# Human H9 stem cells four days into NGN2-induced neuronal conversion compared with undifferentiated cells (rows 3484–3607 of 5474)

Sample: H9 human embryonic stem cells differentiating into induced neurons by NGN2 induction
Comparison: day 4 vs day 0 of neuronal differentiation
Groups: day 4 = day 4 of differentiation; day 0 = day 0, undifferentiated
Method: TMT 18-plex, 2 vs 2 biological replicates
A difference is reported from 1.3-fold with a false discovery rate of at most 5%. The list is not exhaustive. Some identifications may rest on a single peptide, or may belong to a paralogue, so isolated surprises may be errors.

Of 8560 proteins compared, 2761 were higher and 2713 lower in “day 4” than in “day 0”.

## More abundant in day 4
{"symbol": "ACSS3", "name": "Acyl-CoA synthetase short-chain family member 3, mitochondrial", "fold_change": "1.7×", "consistent_replicates": "2/2"}
{"symbol": "NT5C", "name": "5'(3')-deoxyribonucleotidase, cytosolic type", "fold_change": "1.7×", "consistent_replicates": "2/2"}
{"symbol": "WDR13", "name": "WD repeat-containing protein 13", "fold_change": "1.7×", "consistent_replicates": "2/2"}
{"symbol": "SLC12A4", "name": "Solute carrier family 12 member 4", "fold_change": "1.7×", "consistent_replicates": "2/2"}
{"symbol": "SIK2", "name": "Serine/threonine-protein kinase SIK2", "fold_change": "1.7×", "consistent_replicates": "2/2"}
{"symbol": "SCAMP4", "name": "Secretory carrier-associated membrane protein 4", "fold_change": "1.7×", "consistent_replicates": "2/2"}
{"symbol": "MSI2", "name": "Isoform of Q96DH6, RNA-binding protein Musashi homolog 2", "fold_change": "1.7×", "consistent_replicates": "2/2"}
{"symbol": "TERF2IP", "name": "Telomeric repeat-binding factor 2-interacting protein 1", "fold_change": "1.7×", "consistent_replicates": "2/2"}
{"symbol": "IFT88", "name": "Intraflagellar transport protein 88 homolog", "fold_change": "1.7×", "consistent_replicates": "2/2"}
{"symbol": "IDH3B", "name": "Isocitrate dehydrogenase [NAD] subunit beta, mitochondrial", "fold_change": "1.7×", "consistent_replicates": "2/2"}
{"symbol": "DHX40", "name": "Probable ATP-dependent RNA helicase DHX40", "fold_change": "1.7×", "consistent_replicates": "2/2"}
{"symbol": "IDUA", "name": "Alpha-L-iduronidase", "fold_change": "1.7×", "consistent_replicates": "2/2"}
{"symbol": "NES", "name": "Nestin", "fold_change": "1.7×", "consistent_replicates": "2/2"}
{"symbol": "TUBB3", "name": "Tubulin beta-3 chain", "fold_change": "1.7×", "consistent_replicates": "2/2"}
{"symbol": "ABHD6", "name": "Monoacylglycerol lipase ABHD6", "fold_change": "1.7×", "consistent_replicates": "2/2"}
{"symbol": "CKB", "name": "Creatine kinase B-type", "fold_change": "1.7×", "consistent_replicates": "2/2"}
{"symbol": "DGKZ", "name": "Diacylglycerol kinase zeta", "fold_change": "1.7×", "consistent_replicates": "2/2"}
{"symbol": "STK39", "name": "STE20/SPS1-related proline-alanine-rich protein kinase", "fold_change": "1.7×", "consistent_replicates": "2/2"}
{"symbol": "NBN", "name": "Nibrin", "fold_change": "1.7×", "consistent_replicates": "2/2"}
{"symbol": "USP13", "name": "Ubiquitin carboxyl-terminal hydrolase 13", "fold_change": "1.7×", "consistent_replicates": "2/2"}
{"symbol": "VPS53", "name": "Vacuolar protein sorting-associated protein 53 homolog", "fold_change": "1.7×", "consistent_replicates": "2/2"}
{"symbol": "WWOX", "name": "WW domain-containing oxidoreductase", "fold_change": "1.7×", "consistent_replicates": "2/2"}
{"symbol": "KBTBD2", "name": "Kelch repeat and BTB domain-containing protein 2", "fold_change": "1.7×", "consistent_replicates": "2/2"}
{"symbol": "ALDH7A1", "name": "Alpha-aminoadipic semialdehyde dehydrogenase", "fold_change": "1.7×", "consistent_replicates": "2/2"}
{"symbol": "BCKDHA", "name": "2-oxoisovalerate dehydrogenase subunit alpha, mitochondrial", "fold_change": "1.7×", "consistent_replicates": "2/2"}
{"symbol": "FAM120A", "name": "Constitutive coactivator of PPAR-gamma-like protein 1", "fold_change": "1.7×", "consistent_replicates": "2/2"}
{"symbol": "TLE4", "name": "Transducin-like enhancer protein 4", "fold_change": "1.7×", "consistent_replicates": "2/2"}
{"symbol": "TLK2", "name": "Serine/threonine-protein kinase tousled-like 2", "fold_change": "1.7×", "consistent_replicates": "2/2"}
{"symbol": "USP5", "name": "Ubiquitin carboxyl-terminal hydrolase 5", "fold_change": "1.6×", "consistent_replicates": "2/2"}
{"symbol": "OXSR1", "name": "Serine/threonine-protein kinase OSR1", "fold_change": "1.6×", "consistent_replicates": "2/2"}
{"symbol": "RGS12", "name": "Regulator of G-protein signaling 12", "fold_change": "1.6×", "consistent_replicates": "2/2"}
{"symbol": "SUMF2", "name": "Inactive C-alpha-formylglycine-generating enzyme 2", "fold_change": "1.6×", "consistent_replicates": "2/2"}
{"symbol": "MKRN2", "name": "E3 ubiquitin-protein ligase makorin-2", "fold_change": "1.6×", "consistent_replicates": "2/2"}
{"symbol": "DOCK3", "name": "Dedicator of cytokinesis protein 3", "fold_change": "1.6×", "consistent_replicates": "2/2"}
{"symbol": "NUDT7", "name": "Peroxisomal coenzyme A diphosphatase NUDT7", "fold_change": "1.6×", "consistent_replicates": "2/2"}
{"symbol": "PTER", "name": "N-acetyltaurine hydrolase", "fold_change": "1.6×", "consistent_replicates": "2/2"}
{"symbol": "ZDHHC6", "name": "Palmitoyltransferase ZDHHC6", "fold_change": "1.6×", "consistent_replicates": "2/2"}
{"symbol": "RAD17", "name": "Cell cycle checkpoint protein RAD17", "fold_change": "1.6×", "consistent_replicates": "2/2"}
{"symbol": "PRKAB1", "name": "5'-AMP-activated protein kinase subunit beta-1", "fold_change": "1.6×", "consistent_replicates": "2/2"}
{"symbol": "INPP5A", "name": "Inositol polyphosphate-5-phosphatase A", "fold_change": "1.6×", "consistent_replicates": "2/2"}
{"symbol": "UBA1", "name": "Ubiquitin-like modifier-activating enzyme 1", "fold_change": "1.6×", "consistent_replicates": "2/2"}
{"symbol": "CASP7", "name": "Caspase-7", "fold_change": "1.6×", "consistent_replicates": "2/2"}
{"symbol": "TTC5", "name": "Tetratricopeptide repeat protein 5", "fold_change": "1.6×", "consistent_replicates": "2/2"}
{"symbol": "NRF1", "name": "Nuclear respiratory factor 1", "fold_change": "1.6×", "consistent_replicates": "2/2"}
{"symbol": "EPB41L1", "name": "Isoform of Q9H4G0, Band 4.1-like protein 1", "fold_change": "1.6×", "consistent_replicates": "2/2"}
{"symbol": "CEP164", "name": "Centrosomal protein of 164 kDa", "fold_change": "1.6×", "consistent_replicates": "2/2"}
{"symbol": "HSDL1", "name": "Inactive hydroxysteroid dehydrogenase-like protein 1", "fold_change": "1.6×", "consistent_replicates": "2/2"}
{"symbol": "DPY19L1", "name": "Protein C-mannosyl-transferase DPY19L1", "fold_change": "1.6×", "consistent_replicates": "2/2"}
{"symbol": "PIGV", "name": "GPI alpha-1,6-mannosyltransferase 2", "fold_change": "1.6×", "consistent_replicates": "2/2"}
{"symbol": "YPEL3", "name": "Protein yippee-like 3", "fold_change": "1.6×", "consistent_replicates": "2/2"}
{"symbol": "PPT2", "name": "Lysosomal thioesterase PPT2", "fold_change": "1.6×", "consistent_replicates": "2/2"}
{"symbol": "TRAPPC9", "name": "Trafficking protein particle complex subunit 9", "fold_change": "1.6×", "consistent_replicates": "2/2"}
{"symbol": "RO60", "name": "RNA-binding protein RO60", "fold_change": "1.6×", "consistent_replicates": "2/2"}
{"symbol": "PRPF39", "name": "Pre-mRNA-processing factor 39", "fold_change": "1.6×", "consistent_replicates": "2/2"}
{"symbol": "UBR3", "name": "E3 ubiquitin-protein ligase UBR3", "fold_change": "1.6×", "consistent_replicates": "2/2"}
{"symbol": "SNF8", "name": "Vacuolar-sorting protein SNF8", "fold_change": "1.6×", "consistent_replicates": "2/2"}
{"symbol": "OSBPL5", "name": "Oxysterol-binding protein-related protein 5", "fold_change": "1.6×", "consistent_replicates": "2/2"}
{"symbol": "EBAG9", "name": "Receptor-binding cancer antigen expressed on SiSo cells", "fold_change": "1.6×", "consistent_replicates": "2/2"}
{"symbol": "DCTD", "name": "Deoxycytidylate deaminase", "fold_change": "1.6×", "consistent_replicates": "2/2"}
{"symbol": "MLYCD", "name": "Malonyl-CoA decarboxylase, mitochondrial", "fold_change": "1.6×", "consistent_replicates": "2/2"}
{"symbol": "CDK17", "name": "Cyclin-dependent kinase 17", "fold_change": "1.6×", "consistent_replicates": "2/2"}
{"symbol": "GSE1", "name": "Genetic suppressor element 1", "fold_change": "1.6×", "consistent_replicates": "2/2"}

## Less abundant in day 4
{"gene": "RPL18", "protein": "Large ribosomal subunit protein eL18", "fold_change": "1.6×", "consistent_replicates": "2/2"}
{"gene": "HSPA5", "protein": "Endoplasmic reticulum chaperone BiP", "fold_change": "1.6×", "consistent_replicates": "2/2"}
{"gene": "RGPD5", "protein": "RANBP2-like and GRIP domain-containing protein 5/6", "fold_change": "1.6×", "consistent_replicates": "2/2"}
{"gene": "ZFYVE21", "protein": "Zinc finger FYVE domain-containing protein 21", "fold_change": "1.6×", "consistent_replicates": "2/2"}
{"gene": "HS6ST1", "protein": "Heparan-sulfate 6-O-sulfotransferase 1", "fold_change": "1.6×", "consistent_replicates": "2/2"}
{"gene": "FKBP4", "protein": "Peptidyl-prolyl cis-trans isomerase FKBP4", "fold_change": "1.6×", "consistent_replicates": "2/2"}
{"gene": "SLC45A4", "protein": "Solute carrier family 45 member 4", "fold_change": "1.6×", "consistent_replicates": "2/2"}
{"gene": "SPEN", "protein": "Msx2-interacting protein", "fold_change": "1.6×", "consistent_replicates": "2/2"}
{"gene": "EDC4", "protein": "Enhancer of mRNA-decapping protein 4", "fold_change": "1.6×", "consistent_replicates": "2/2"}
{"gene": "TPD52L2", "protein": "Tumor protein D54", "fold_change": "1.6×", "consistent_replicates": "2/2"}
{"gene": "DDX20", "protein": "Probable ATP-dependent RNA helicase DDX20", "fold_change": "1.6×", "consistent_replicates": "2/2"}
{"gene": "AXIN2", "protein": "Axin-2", "fold_change": "1.6×", "consistent_replicates": "2/2"}
{"gene": "KHDC4", "protein": "KH homology domain-containing protein 4", "fold_change": "1.6×", "consistent_replicates": "2/2"}
{"gene": "COX5A", "protein": "Cytochrome c oxidase subunit 5A, mitochondrial", "fold_change": "1.6×", "consistent_replicates": "2/2"}
{"gene": "ALKBH3", "protein": "Alpha-ketoglutarate-dependent dioxygenase alkB homolog 3", "fold_change": "1.6×", "consistent_replicates": "2/2"}
{"gene": "S100PBP", "protein": "S100P-binding protein", "fold_change": "1.6×", "consistent_replicates": "2/2"}
{"gene": "GPANK1", "protein": "G patch domain and ankyrin repeat-containing protein 1", "fold_change": "1.6×", "consistent_replicates": "2/2"}
{"gene": "PHF14", "protein": "PHD finger protein 14", "fold_change": "1.6×", "consistent_replicates": "2/2"}
{"gene": "STK36", "protein": "Serine/threonine-protein kinase 36", "fold_change": "1.6×", "consistent_replicates": "2/2"}
{"gene": "WNK3", "protein": "Serine/threonine-protein kinase WNK3", "fold_change": "1.6×", "consistent_replicates": "2/2"}
{"gene": "PPP1R13L", "protein": "RelA-associated inhibitor", "fold_change": "1.6×", "consistent_replicates": "2/2"}
{"gene": "ADSL", "protein": "Adenylosuccinate lyase", "fold_change": "1.6×", "consistent_replicates": "2/2"}
{"gene": "TENT4B", "protein": "Terminal nucleotidyltransferase 4B", "fold_change": "1.6×", "consistent_replicates": "2/2"}
{"gene": "TRIM37", "protein": "E3 ubiquitin-protein ligase TRIM37", "fold_change": "1.6×", "consistent_replicates": "2/2"}
{"gene": "MRPS35", "protein": "Small ribosomal subunit protein mS35", "fold_change": "1.6×", "consistent_replicates": "2/2"}
{"gene": "ALDH1B1", "protein": "Aldehyde dehydrogenase X, mitochondrial", "fold_change": "1.6×", "consistent_replicates": "2/2"}
{"gene": "ACAT2", "protein": "Acetyl-CoA acetyltransferase, cytosolic", "fold_change": "1.6×", "consistent_replicates": "2/2"}
{"gene": "ZFP2", "protein": "Zinc finger protein ZFP2", "fold_change": "1.6×", "consistent_replicates": "2/2"}
{"gene": "ATAD2", "protein": "ATPase family AAA domain-containing protein 2", "fold_change": "1.6×", "consistent_replicates": "2/2"}
{"gene": "FLNA", "protein": "Filamin-A", "fold_change": "1.6×", "consistent_replicates": "2/2"}
{"gene": "DMGDH", "protein": "Dimethylglycine dehydrogenase, mitochondrial", "fold_change": "1.6×", "consistent_replicates": "2/2"}
{"gene": "GTF2H4", "protein": "General transcription factor IIH subunit 4", "fold_change": "1.6×", "consistent_replicates": "2/2"}
{"gene": "BRAP", "protein": "BRCA1-associated protein", "fold_change": "1.6×", "consistent_replicates": "2/2"}
{"gene": "RNF213", "protein": "E3 ubiquitin-protein ligase RNF213", "fold_change": "1.6×", "consistent_replicates": "2/2"}
{"gene": "IMP4", "protein": "U3 small nucleolar ribonucleoprotein protein IMP4", "fold_change": "1.6×", "consistent_replicates": "2/2"}
{"gene": "PDAP1", "protein": "28 kDa heat- and acid-stable phosphoprotein", "fold_change": "1.6×", "consistent_replicates": "2/2"}
{"gene": "PTBP3", "protein": "Polypyrimidine tract-binding protein 3", "fold_change": "1.6×", "consistent_replicates": "2/2"}
{"gene": "BMS1", "protein": "Ribosome biogenesis protein BMS1 homolog", "fold_change": "1.6×", "consistent_replicates": "2/2"}
{"gene": "FBRSL1", "protein": "Isoform of Q9HCM7, Fibrosin-1-like protein", "fold_change": "1.6×", "consistent_replicates": "2/2"}
{"gene": "RPL12", "protein": "Large ribosomal subunit protein uL11", "fold_change": "1.6×", "consistent_replicates": "2/2"}
{"gene": "RBM17", "protein": "Splicing factor 45", "fold_change": "1.6×", "consistent_replicates": "2/2"}
{"gene": "PHACTR1", "protein": "Phosphatase and actin regulator 1", "fold_change": "1.6×", "consistent_replicates": "2/2"}
{"gene": "TRERF1", "protein": "Transcriptional-regulating factor 1", "fold_change": "1.6×", "consistent_replicates": "2/2"}
{"gene": "GFER", "protein": "FAD-linked sulfhydryl oxidase ALR", "fold_change": "1.6×", "consistent_replicates": "2/2"}
{"gene": "SRSF11", "protein": "Serine/arginine-rich splicing factor 11", "fold_change": "1.6×", "consistent_replicates": "2/2"}
{"gene": "AMDHD2", "protein": "N-acetylglucosamine-6-phosphate deacetylase", "fold_change": "1.6×", "consistent_replicates": "2/2"}
{"gene": "MRI1", "protein": "Methylthioribose-1-phosphate isomerase", "fold_change": "1.6×", "consistent_replicates": "2/2"}
{"gene": "RPL14", "protein": "Large ribosomal subunit protein eL14", "fold_change": "1.6×", "consistent_replicates": "2/2"}
{"gene": "NOC3L", "protein": "Nucleolar complex protein 3 homolog", "fold_change": "1.6×", "consistent_replicates": "2/2"}
{"gene": "TAF1B", "protein": "TATA box-binding protein-associated factor RNA polymerase I subunit B", "fold_change": "1.6×", "consistent_replicates": "2/2"}
{"gene": "TXNDC15", "protein": "Thioredoxin domain-containing protein 15", "fold_change": "1.6×", "consistent_replicates": "2/2"}
{"gene": "ALKBH8", "protein": "tRNA (carboxymethyluridine(34)-5-O)-methyltransferase ALKBH8", "fold_change": "1.6×", "consistent_replicates": "2/2"}
{"gene": "RAB33B", "protein": "Ras-related protein Rab-33B", "fold_change": "1.6×", "consistent_replicates": "2/2"}
{"gene": "DENND10", "protein": "DENN domain-containing protein 10", "fold_change": "1.6×", "consistent_replicates": "2/2"}
{"gene": "ARRB1", "protein": "Beta-arrestin-1", "fold_change": "1.6×", "consistent_replicates": "2/2"}
{"gene": "MKLN1", "protein": "Muskelin", "fold_change": "1.6×", "consistent_replicates": "2/2"}
{"gene": "MTAP", "protein": "S-methyl-5'-thioadenosine phosphorylase", "fold_change": "1.6×", "consistent_replicates": "2/2"}
{"gene": "WDFY2", "protein": "WD repeat and FYVE domain-containing protein 2", "fold_change": "1.6×", "consistent_replicates": "2/2"}
{"gene": "FAM131B", "protein": "Protein FAM131B", "fold_change": "1.6×", "consistent_replicates": "2/2"}
{"gene": "PLEKHA5", "protein": "Pleckstrin homology domain-containing family A member 5", "fold_change": "1.6×", "consistent_replicates": "2/2"}
{"gene": "RLF", "protein": "Zinc finger protein Rlf", "fold_change": "1.6×", "consistent_replicates": "2/2"}
{"gene": "RPL24", "protein": "Large ribosomal subunit protein eL24", "fold_change": "1.6×", "consistent_replicates": "2/2"}